Protein changes in human monocyte-derived mature dendritic cells 16 hours after HSV-1 infection

Dendritic cells were differentiated from human blood monocytes with GM-CSF and IL-4 and matured with IL-1β, IL-6, TNF-α and prostaglandin E2. They were then infected with herpes simplex virus type 1 at a multiplicity of 2 or mock-infected, and compared 16 hours later, when late viral proteins are being made.

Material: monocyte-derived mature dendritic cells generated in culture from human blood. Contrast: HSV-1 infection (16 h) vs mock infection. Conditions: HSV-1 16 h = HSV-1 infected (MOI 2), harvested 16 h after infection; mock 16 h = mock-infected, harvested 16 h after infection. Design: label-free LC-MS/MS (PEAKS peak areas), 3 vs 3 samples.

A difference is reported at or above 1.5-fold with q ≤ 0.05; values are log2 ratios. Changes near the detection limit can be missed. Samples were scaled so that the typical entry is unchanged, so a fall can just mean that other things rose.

Of 3480 proteins tested, 2 were higher and none lower in “HSV-1 16 h” than in “mock 16 h”.

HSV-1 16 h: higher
  Tegument protein VP16 (UL48) [P06492] [+7.4, q=0.009]
  Major capsid protein (MCP) [P06491] [+6.8, q=0.009]

The tegument protein VP16 and the major capsid protein, both late structural proteins, rise steeply. Few proteins pass the threshold in this comparison, partly because the infected samples gave weaker and more variable signal. Smaller host changes, such as the loss of STAT3, are therefore not resolved here.